## Plasmodium falciparum PF3D7_1248300, BAP29/BAP31 transmembrane domain-containing protein

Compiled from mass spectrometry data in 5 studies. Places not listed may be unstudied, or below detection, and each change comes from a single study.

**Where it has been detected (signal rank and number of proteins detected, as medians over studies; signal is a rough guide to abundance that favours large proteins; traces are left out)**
stage V gametocytes	no. 840 of 2300 (1 study)
gametocytes	no. 1800 of 4300 (1 study)
cultured cells	no. 2300 of 3800 (2 studies, 2300 to 2400)
asexual blood stage (Plasmodium falciparum with Homo sapiens)	no. 3300 of 5900 (1 study)

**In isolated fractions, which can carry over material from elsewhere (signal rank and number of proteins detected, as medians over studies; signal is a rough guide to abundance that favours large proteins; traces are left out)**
gametocytes, 35-45% sucrose fraction	no. 220 of 1700 (1 study)
gametocytes, 45-60% sucrose fraction	no. 230 of 1700 (1 study)
gametocytes, 25-35% sucrose fraction	no. 440 of 1600 (1 study)